## 7(8)-EpDPE

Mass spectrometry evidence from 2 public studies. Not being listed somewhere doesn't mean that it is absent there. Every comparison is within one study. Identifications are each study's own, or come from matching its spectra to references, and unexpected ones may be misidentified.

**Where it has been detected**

• blood plasma (Mus musculus) [1 study]
• colon (Rattus norvegicus) [1 study]
• blood plasma (Rattus norvegicus) [1 study]